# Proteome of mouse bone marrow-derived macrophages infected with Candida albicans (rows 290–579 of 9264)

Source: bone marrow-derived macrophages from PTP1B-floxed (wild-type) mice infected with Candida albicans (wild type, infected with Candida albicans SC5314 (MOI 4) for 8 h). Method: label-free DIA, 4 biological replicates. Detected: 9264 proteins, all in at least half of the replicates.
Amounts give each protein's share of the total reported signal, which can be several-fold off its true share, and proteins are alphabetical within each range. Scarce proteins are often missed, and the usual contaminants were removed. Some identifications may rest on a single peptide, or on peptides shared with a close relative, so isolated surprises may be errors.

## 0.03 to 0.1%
gene	accession	description	matched species
AAT1	A0A1D8PHC9	Aspartate transaminase	Candida albicans
ACC1	A0A1D8PRR7	Acetyl-CoA carboxylase	Candida albicans
Acly	Q91V92	ATP-citrate synthase	Mus musculus
Aco2	Q99KI0	Aconitate hydratase, mitochondrial	Mus musculus
ACS1	Q59XW4	Acetyl-coenzyme A synthetase	Candida albicans
ACS2	Q8NJN3	Acetyl-coenzyme A synthetase 2	Candida albicans
ADE17	Q5A6R2	Bifunctional phosphoribosylaminoimidazolecarboxamide formyltransferase/IMP cyclohydrolase	Candida albicans
Ahcy	P50247	Adenosylhomocysteinase	Mus musculus
Ahnak2	A0A7N9VR94	A0A7N9AHNAK nucleoprotein 2	Mus musculus
Ahsa1	Q8BK64	Activator of 90 kDa heat shock protein ATPase homolog 1	Mus musculus
ANB1	O94083	Eukaryotic translation initiation factor 5A	Candida albicans
Anxa3	O35639	Annexin A3	Mus musculus
Anxa7	Q07076	Annexin A7	Mus musculus
Ap1b1	O35643	AP-1 complex subunit beta-1	Mus musculus
Arpc3	Q9JM76	Actin-related protein 2/3 complex subunit 3	Mus musculus
Arpc5	Q9CPW4	Actin-related protein 2/3 complex subunit 5	Mus musculus
Atic	Q9CWJ9	Bifunctional purine biosynthesis protein ATIC	Mus musculus
Atp1a1	Q8VDN2	Sodium/potassium-transporting ATPase subunit alpha-1	Mus musculus
Atp1a3	Q6PIC6	Sodium/potassium-transporting ATPase subunit alpha-3	Mus musculus
Atp2a2	O55143	Sarcoplasmic/endoplasmic reticulum calcium ATPase 2	Mus musculus
Atp6v0d1	P51863	V-type proton ATPase subunit d 1	Mus musculus
Atp6v1c1	Q9Z1G3	V-type proton ATPase subunit C 1	Mus musculus
Atp6v1e1	P50518	V-type proton ATPase subunit E 1	Mus musculus
Atp6v1h	Q8BVE3	V-type proton ATPase subunit H	Mus musculus
Basp1	Q91XV3	Brain acid soluble protein 1	Mus musculus
Blvra	Q9CY64	Biliverdin reductase A	Mus musculus
BMH1	O42766	14-3-3 protein homolog	Candida albicans
Calm1/Calm2/Calm3	P0DP26	Calmodulin-1	Mus musculus
CAM1	A0A1D8PKC3	Translation elongation factor EF1B gamma	Candida albicans
CAM1-1	A0A1D8PNN8	Cam1-1p	Candida albicans
Capza1	P47753	F-actin-capping protein subunit alpha-1	Mus musculus
Capza2	P47754	F-actin-capping protein subunit alpha-2	Mus musculus
Cct5	P80316	T-complex protein 1 subunit epsilon	Mus musculus
Cct6a	P80317	T-complex protein 1 subunit zeta	Mus musculus
Cct7	P80313	T-complex protein 1 subunit eta	Mus musculus
Cdc42	P60766	Cell division control protein 42 homolog	Mus musculus
CDC48	Q59WG3	AAA family ATPase	Candida albicans
Copa	Q8CIE6	Coatomer subunit alpha	Mus musculus
Copb1	Q9JIF7	Coatomer subunit beta	Mus musculus
Copb2	O55029	Coatomer subunit beta'	Mus musculus
Cyb5r3	Q9DCN2	NADH-cytochrome b5 reductase 3	Mus musculus
Cyfip1	Q7TMB8	Cytoplasmic FMR1-interacting protein 1	Mus musculus
Cyrib	Q921M7	CYFIP-related Rac1 interactor B	Mus musculus
Dars1	Q922B2	Aspartate--tRNA ligase, cytoplasmic	Mus musculus
Ddx17	Q501J6	Probable ATP-dependent RNA helicase DDX17	Mus musculus
Ddx39a	Q8VDW0	ATP-dependent RNA helicase DDX39A	Mus musculus
Ddx3x	Q62167	ATP-dependent RNA helicase DDX3X	Mus musculus
Ddx5	Q61656	Probable ATP-dependent RNA helicase DDX5	Mus musculus
Dock2	Q8C3J5	Dedicator of cytokinesis protein 2	Mus musculus
ECM33	A0A1D8PCY4	Ecm33p	Candida albicans
Eef1b	O70251	Elongation factor 1-beta	Mus musculus
Eef1d	P57776	Elongation factor 1-delta	Mus musculus
EGD2	Q5ANP2	Nascent polypeptide-associated complex subunit alpha	Candida albicans
Ehd1	Q9WVK4	EH domain-containing protein 1	Mus musculus
Eif4a3	Q91VC3	Eukaryotic initiation factor 4A-III	Mus musculus
Eif4g1	Q6NZJ6	Eukaryotic translation initiation factor 4 gamma 1	Mus musculus
Eprs1	Q8CGC7	Bifunctional glutamate/proline--tRNA ligase	Mus musculus
ERG10	A0A1D8PH52	Acetyl-CoA acetyltransferase	Candida albicans
Erp29	P57759	Endoplasmic reticulum resident protein 29	Mus musculus
FUM12	A0A1D8PKV4	fumarate hydratase	Candida albicans
Ganab	Q8BHN3	Neutral alpha-glucosidase AB	Mus musculus
GDH3	A0A1D8PMH8	Glutamate dehydrogenase	Candida albicans
Glg1	Q61543	Golgi apparatus protein 1	Mus musculus
GLX3	Q5AF03	Glyoxalase 3	Candida albicans
Gnpda1	O88958	Glucosamine-6-phosphate deaminase 1	Mus musculus
Got2	P05202	Aspartate aminotransferase, mitochondrial	Mus musculus
GPH1	A0A1D8PQQ3	Alpha-1,4 glucan phosphorylase	Candida albicans
Grn	P28798	Progranulin	Mus musculus
Gstm1	P10649	Glutathione S-transferase Mu 1	Mus musculus
H1-2	P15864	Histone H1.2	Mus musculus
H1-4	P43274	Histone H1.4	Mus musculus
H2-D1	P01899	H-2 class I histocompatibility antigen, D-B alpha chain	Mus musculus
Hadha	Q8BMS1	Trifunctional enzyme subunit alpha, mitochondrial	Mus musculus
Hcls1	P49710	Hematopoietic lineage cell-specific protein	Mus musculus
Hexb	P20060	Beta-hexosaminidase subunit beta	Mus musculus
Hk1	P17710	Hexokinase-1	Mus musculus
Hnrnph1	O35737	Heterogeneous nuclear ribonucleoprotein H	Mus musculus
Hnrnpl	Q8R081	Heterogeneous nuclear ribonucleoprotein L	Mus musculus
Hnrnpm	Q9D0E1	Heterogeneous nuclear ribonucleoprotein M	Mus musculus
Hspe1	Q64433	10 kDa heat shock protein, mitochondrial	Mus musculus
HTB1/HTB2	P48989	Histone H2B.1	Candida albicans
Hyou1	Q9JKR6	Hypoxia up-regulated protein 1	Mus musculus
IDH1	A0A1D8PEM5	isocitrate dehydrogenase (NAD(+))	Candida albicans
IDH2	A0A1D8PGS5	isocitrate dehydrogenase (NAD(+))	Candida albicans
IDP2	A0A1D8PS79	Isocitrate dehydrogenase	Candida albicans
Ipo5	Q8BKC5	Importin-5	Mus musculus
Kpnb1	P70168	Importin subunit beta-1	Mus musculus
Lamp2	P17047	Lysosome-associated membrane glycoprotein 2	Mus musculus
LPD1	Q59RQ6	Dihydrolipoyl dehydrogenase	Candida albicans
LSC2	A0A1D8PTB5	Succinate--CoA ligase	Candida albicans
LSP1	Q59KV8	Lipid-binding protein	Candida albicans
Lsp1	P19973	Lymphocyte-specific protein 1	Mus musculus
Lyz2	P08905	Lysozyme C-2	Mus musculus
Macf1	Q9QXZ0	Microtubule-actin cross-linking factor 1, isoforms 1/2/3/4	Mus musculus
MDH1	P83778	Malate dehydrogenase, cytoplasmic	Candida albicans
MIR1	Q5AP79	Mitochondrial thiamine pyrophosphate carrier 1	Candida albicans
MIS11	Q59SM8	Trifunctional formate-tetrahydrofolate ligase/methenyltetrahydrofolate cyclohydrolase/methylenetetrahydrofolate dehydrogenase	Candida albicans
MPG1	O93827	Mannose-1-phosphate guanyltransferase	Candida albicans
MSI3	Q96VB9	Heat shock protein homolog SSE1	Candida albicans
Myl6	Q60605	Myosin light polypeptide 6	Mus musculus
Myo1e	E9Q634	Unconventional myosin-Ie	Mus musculus
Myo1f	P70248	Unconventional myosin-If	Mus musculus
Myof	Q69ZN7	Myoferlin	Mus musculus
Nampt	Q99KQ4	Nicotinamide phosphoribosyltransferase	Mus musculus
Nceh1	Q8BLF1	Neutral cholesterol ester hydrolase 1	Mus musculus
Nckap1l	Q8K1X4	Nck-associated protein 1-like	Mus musculus
Ndufv1	Q91YT0	NADH dehydrogenase [ubiquinone] flavoprotein 1, mitochondrial	Mus musculus
Npc2	Q9Z0J0	NPC intracellular cholesterol transporter 2	Mus musculus
Nsf	P46460	Vesicle-fusing ATPase	Mus musculus
orf19.12746	A0A1D8PF90	K Homology domain-containing protein	Candida albicans
Osbpl8	B9EJ86	Oxysterol-binding protein-related protein 8	Mus musculus
Ostf1	Q62422	Osteoclast-stimulating factor 1	Mus musculus
Oxct1	Q9D0K2	Succinyl-CoA:3-ketoacid coenzyme A transferase 1, mitochondrial	Mus musculus
Pa2g4	P50580	Proliferation-associated protein 2G4	Mus musculus
PAB1	Q5AI15	Polyadenylate-binding protein, cytoplasmic and nuclear	Candida albicans
Pabpc1	P29341	Polyadenylate-binding protein 1	Mus musculus
Pcbp2	Q61990	Poly(rC)-binding protein 2	Mus musculus
Pcna	P17918	Proliferating cell nuclear antigen	Mus musculus
PDA1	Q5A0Z9	Pyruvate dehydrogenase E1 component subunit alpha	Candida albicans
Pdcd6ip	Q9WU78	Programmed cell death 6-interacting protein	Mus musculus
PDI1	A0A1D8PR99	protein disulfide-isomerase	Candida albicans
Pdia4	P08003	Protein disulfide-isomerase A4	Mus musculus
Pdia6	Q922R8	Protein disulfide-isomerase A6	Mus musculus
Pdxk	Q8K183	Pyridoxal kinase	Mus musculus
PHR1	P43076	pH-responsive protein 1	Candida albicans
PIL1	A0A1D8PDD1	Lipid-binding protein	Candida albicans
Plekho2	Q8K124	Pleckstrin homology domain-containing family O member 2	Mus musculus
Plin3	Q9DBG5	Perilipin-3	Mus musculus
Ppib	P24369	Peptidyl-prolyl cis-trans isomerase B	Mus musculus
Ppp1cc	P63087	Serine/threonine-protein phosphatase PP1-gamma catalytic subunit	Mus musculus
Ppp2r1a	Q76MZ3	Serine/threonine-protein phosphatase 2A 65 kDa regulatory subunit A alpha isoform	Mus musculus
Prdx5	P99029	Peroxiredoxin-5, mitochondrial	Mus musculus
Psap	Q61207	Prosaposin	Mus musculus
Psma1	Q9R1P4	Proteasome subunit alpha type-1	Mus musculus
Psma7	Q9Z2U0	Proteasome subunit alpha type-7	Mus musculus
Psmc2	P46471	26S proteasome regulatory subunit 7	Mus musculus
Psmd2	Q8VDM4	26S proteasome non-ATPase regulatory subunit 2	Mus musculus
Psme1	P97371	Proteasome activator complex subunit 1	Mus musculus
Psme2	P97372	Proteasome activator complex subunit 2	Mus musculus
Ptbp1	P17225	Polypyrimidine tract-binding protein 1	Mus musculus
Ptma	P26350	Prothymosin alpha	Mus musculus
Ptprc	P06800	Receptor-type tyrosine-protein phosphatase C	Mus musculus
QCR2	P83782	Cytochrome b-c1 complex subunit 2, mitochondrial	Candida albicans
Rab11b	P46638	Ras-related protein Rab-11B	Mus musculus
Rab15	Q8K386	Ras-related protein Rab-15	Mus musculus
Rab1a	P62821	Ras-related protein Rab-1A	Mus musculus
Rap1a	P62835	Ras-related protein Rap-1A	Mus musculus
Rap1b	Q99JI6	Ras-related protein Rap-1b	Mus musculus
Rhog	P84096	Rho-related GTP-binding protein RhoG	Mus musculus
Rnpep	Q8VCT3	Aminopeptidase B	Mus musculus
Rpl10	Q6ZWV3	Large ribosomal subunit protein uL16	Mus musculus
RPL10	Q5AIB8	Large ribosomal subunit protein uL16	Candida albicans
Rpl10a	P53026	Large ribosomal subunit protein uL1	Mus musculus
RPL11	A0A1D8PHW1	Large ribosomal subunit protein uL5	Candida albicans
Rpl11	Q9CXW4	Large ribosomal subunit protein uL5	Mus musculus
Rpl13	P47963	Large ribosomal subunit protein eL13	Mus musculus
Rpl13a	P19253	Large ribosomal subunit protein uL13	Mus musculus
Rpl14	Q9CR57	Large ribosomal subunit protein eL14	Mus musculus
RPL15A	Q5A6R1	Large ribosomal subunit protein eL15	Candida albicans
RPL16A	Q5AB87	Large ribosomal subunit protein uL13	Candida albicans
RPL19A	A0A1D8PK40	Large ribosomal subunit protein eL19	Candida albicans
RPL21A	A0A1D8PGY0	Large ribosomal subunit protein eL21	Candida albicans
Rpl22	P67984	Large ribosomal subunit protein eL22	Mus musculus
Rpl23	P62830	Large ribosomal subunit protein uL14	Mus musculus
RPL23A	A0A1D8PPT5	Large ribosomal subunit protein uL14	Candida albicans
Rpl23a	P62751	Large ribosomal subunit protein uL23	Mus musculus
RPL24A	Q5A6A1	Large ribosomal subunit protein eL24	Candida albicans
RPL25	A0A1D8PPS1	Large ribosomal subunit protein uL23	Candida albicans
Rpl26	P61255	Large ribosomal subunit protein uL24	Mus musculus
RPL26B	A0A1D8PCQ5	Large ribosomal subunit protein uL24	Candida albicans
Rpl27	P61358	Large ribosomal subunit protein eL27	Mus musculus
RPL27A	A0A1D8PFG4	Large ribosomal subunit protein eL27	Candida albicans
RPL28	A0A1D8PSC5	Large ribosomal subunit protein uL15	Candida albicans
RPL30	A0A1D8PM75	Large ribosomal subunit protein eL30	Candida albicans
Rpl30	P62889	Large ribosomal subunit protein eL30	Mus musculus
RPL32	A0A1D8PPN6	Large ribosomal subunit protein eL32	Candida albicans
RPL34B	A0A1D8PDZ1	Large ribosomal subunit protein eL34	Candida albicans
RPL35	A0A1D8PK30	Large ribosomal subunit protein uL29	Candida albicans
Rpl5	P47962	Large ribosomal subunit protein uL18	Mus musculus
RPL5	Q5AGZ7	Large ribosomal subunit protein uL18	Candida albicans
Rpl8	P62918	Large ribosomal subunit protein uL2	Mus musculus
RPL9B	Q5AEN2	Large ribosomal subunit protein uL6	Candida albicans
Rplp2	P99027	Large ribosomal subunit protein P2	Mus musculus
Rpn2	Q9DBG6	Dolichyl-diphosphooligosaccharide--protein glycosyltransferase subunit 2	Mus musculus
RPS10	A0A1D8PI15	Small ribosomal subunit protein eS10	Candida albicans
Rps10	P63325	Small ribosomal subunit protein eS10	Mus musculus
Rps11	P62281	Small ribosomal subunit protein uS17	Mus musculus
RPS12	Q5ADQ6	Small ribosomal subunit protein eS12	Candida albicans
Rps12	P63323	Small ribosomal subunit protein eS12	Mus musculus
RPS13	A0A1D8PPE0	Small ribosomal subunit protein uS15	Candida albicans
Rps14	P62264	Small ribosomal subunit protein uS11	Mus musculus
RPS15	A0A1D8PK22	Small ribosomal subunit protein uS19	Candida albicans
Rps15a	P62245	Small ribosomal subunit protein uS8	Mus musculus
Rps16	P14131	Small ribosomal subunit protein uS9	Mus musculus
Rps17	P63276	Small ribosomal subunit protein eS17	Mus musculus
RPS17B	A0A1D8PEY9	Small ribosomal subunit protein eS17	Candida albicans
Rps18	P62270	Small ribosomal subunit protein uS13	Mus musculus
Rps19	Q9CZX8	Small ribosomal subunit protein eS19	Mus musculus
RPS22B/RPS22A	P0CU35	Small ribosomal subunit protein uS8B	Candida albicans
RPS23A	A0A1D8PDU3	Small ribosomal subunit protein uS12	Candida albicans
RPS24	Q5A7K0	Small ribosomal subunit protein eS24	Candida albicans
Rps25	P62852	Small ribosomal subunit protein eS25	Mus musculus
RPS25B	A0A1D8PNQ6	Small ribosomal subunit protein eS25	Candida albicans
RPS28B	A0A1D8PQN0	Small ribosomal subunit protein eS28	Candida albicans
Rps5	P97461	Small ribosomal subunit protein uS7	Mus musculus
Rps6	P62754	Small ribosomal subunit protein eS6	Mus musculus
Rrbp1	Q99PL5	Ribosome-binding protein 1	Mus musculus
S100a10	P08207	Protein S100-A10	Mus musculus
S100a6	P14069	Protein S100-A6	Mus musculus
SAH1	P83783	Adenosylhomocysteinase	Candida albicans
SAM2	A0A1D8PF68	S-adenosylmethionine synthase	Candida albicans
Samhd1	Q60710	Deoxynucleoside triphosphate triphosphohydrolase SAMHD1	Mus musculus
SDH12	Q5A1E8	Succinate dehydrogenase [ubiquinone] flavoprotein subunit, mitochondrial	Candida albicans
Sdha	Q8K2B3	Succinate dehydrogenase [ubiquinone] flavoprotein subunit, mitochondrial	Mus musculus
Serbp1	Q9CY58	SERPINE1 mRNA-binding protein 1	Mus musculus
Sfpq	Q8VIJ6	Splicing factor, proline- and glutamine-rich	Mus musculus
Sgpl1	Q8R0X7	Sphingosine-1-phosphate lyase 1	Mus musculus
Sh3bgrl	Q9JJU8	Adapter Sh3bgrl	Mus musculus
SHM2	O13426	Serine hydroxymethyltransferase, cytosolic	Candida albicans
Siglec1	Q62230	Sialoadhesin	Mus musculus
Slc3a2	P10852	Amino acid transporter heavy chain SLC3A2	Mus musculus
SNZ1	Q5AIA6	pyridoxal 5'-phosphate synthase (glutamine hydrolyzing)	Candida albicans
Sod1	P08228	Superoxide dismutase [Cu-Zn]	Mus musculus
Stab1	Q8R4Y4	Stabilin-1	Mus musculus
Stip1	Q60864	Stress-induced-phosphoprotein 1	Mus musculus
Stom	P54116	Stomatin	Mus musculus
Syk	P48025	Tyrosine-protein kinase SYK	Mus musculus
Tcirg1	Q9JHF5	Q9V-type proton ATPase subunit a	Mus musculus
Tmsb4x	P20065	Thymosin beta-4	Mus musculus
Tpm4	Q6IRU2	Tropomyosin alpha-4 chain	Mus musculus
Tpt1	P63028	Translationally-controlled tumor protein	Mus musculus
Trap1	Q9CQN1	Heat shock protein 75 kDa, mitochondrial	Mus musculus
TUB2	A0A1D8PC97	Tubulin beta chain	Candida albicans
Tubb6	Q922F4	Tubulin beta-6 chain	Mus musculus
Txnrd1	Q9JMH6	Thioredoxin reductase 1, cytoplasmic	Mus musculus
Ube2l3	P68037	Ubiquitin-conjugating enzyme E2 L3	Mus musculus
Uggt1	Q6P5E4	UDP-glucose:glycoprotein glucosyltransferase 1	Mus musculus
Usp5	P56399	Ubiquitin carboxyl-terminal hydrolase 5	Mus musculus
Vdac1	Q60932	Non-selective voltage-gated ion channel VDAC1	Mus musculus
Vps13c	Q8BX70	Intermembrane lipid transfer protein VPS13C	Mus musculus
Xdh	Q00519	Xanthine dehydrogenase/oxidase	Mus musculus
Ybx1	P62960	Y-box-binding protein 1	Mus musculus
Ywhag	P61982	14-3-3 protein gamma	Mus musculus

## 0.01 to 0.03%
gene name	accession	protein name	organism
Ap2a1	P17426	AP-2 complex subunit alpha-1	Mus musculus
Asah1	Q9WV54	Acid ceramidase	Mus musculus
ATP4	Q59ZE0	ATP synthase subunit 4	Candida albicans
ATP5	Q5A7P7	ATP synthase subunit 5, mitochondrial	Candida albicans
Cand1	Q6ZQ38	Cullin-associated NEDD8-dissociated protein 1	Mus musculus
Cd180	Q62192	CD180 antigen	Mus musculus
Cmpk1	Q9DBP5	UMP-CMP kinase	Mus musculus
COR1	A0A1D8PP59	Cytochrome b-c1 complex reductase subunit, mitochondrial	Candida albicans
Coro7	Q9D2V7	Coronin-7	Mus musculus
Dnm2	P39054	Dynamin-2	Mus musculus
Eea1	Q8BL66	Early endosome antigen 1	Mus musculus
Eif3b	Q8JZQ9	Eukaryotic translation initiation factor 3 subunit B	Mus musculus
Etfa	Q99LC5	Electron transfer flavoprotein subunit alpha, mitochondrial	Mus musculus
Fdps	Q920E5	Farnesyl pyrophosphate synthase	Mus musculus
Got1	P05201	Aspartate aminotransferase, cytoplasmic	Mus musculus
Hadhb	Q99JY0	Trifunctional enzyme subunit beta, mitochondrial	Mus musculus
Hexa	P29416	Beta-hexosaminidase subunit alpha	Mus musculus
Hint1	P70349	Adenosine 5'-monophosphoramidase HINT1	Mus musculus
Hmgb1	P63158	High mobility group protein B1	Mus musculus
Hnrnpa1	P49312	Heterogeneous nuclear ribonucleoprotein A1	Mus musculus
Hsd17b12	O70503	Very-long-chain 3-oxoacyl-CoA reductase	Mus musculus
Hsd17b4	P51660	Peroxisomal multifunctional enzyme type 2	Mus musculus
KGD1	A0A1D8PJ26	oxoglutarate dehydrogenase (succinyl-transferring)	Candida albicans
LSC1	Q5A8X6	Succinate--CoA ligase	Candida albicans
Mpeg1	A1L314	Macrophage-expressed gene 1 protein	Mus musculus
Myl12b	Q3THE2	Myosin regulatory light chain 12B	Mus musculus
Myo1c	Q9WTI7	Unconventional myosin-Ic	Mus musculus
orf19.10979	A0A1D8PPV6	Uncharacterized protein	Candida albicans
Park7	Q99LX0	Parkinson disease protein 7 homolog	Mus musculus
PDB1	Q5A5V6	Pyruvate dehydrogenase E1 component subunit beta	Candida albicans
Pebp1	P70296	Phosphatidylethanolamine-binding protein 1	Mus musculus
Pitpna	P53810	Phosphatidylinositol transfer protein alpha isoform	Mus musculus
Pld4	Q8BG07	5'-3' exonuclease PLD4	Mus musculus
Rab5a	Q9CQD1	Ras-related protein Rab-5A	Mus musculus
Rpl17	Q9CPR4	Large ribosomal subunit protein uL22	Mus musculus
Rpl18a	P62717	Large ribosomal subunit protein eL20	Mus musculus
RPL31B	A0A1D8PHF5	Large ribosomal subunit protein eL31	Candida albicans
RPL36	A0A1D8PH21	Large ribosomal subunit protein eL36	Candida albicans
Sirpa	P97797	Tyrosine-protein phosphatase non-receptor type substrate 1	Mus musculus
Snx3	O70492	Sorting nexin-3	Mus musculus
Sqstm1	Q64337	Sequestosome-1	Mus musculus
St13	Q99L47	Hsc70-interacting protein	Mus musculus
TUB1	A0A1D8PTV4	Tubulin alpha chain	Candida albicans
TUF1	Q5ABC3	Elongation factor Tu	Candida albicans
Ugt1a7	Q6ZQM8	UDP-glucuronosyltransferase 1A7	Mus musculus
URA2	A0A1D8PTD1	Bifunctional carbamoylphosphate synthetase/aspartate transcarbamylase	Candida albicans
Ywhaq	P68254	14-3-3 protein theta	Mus musculus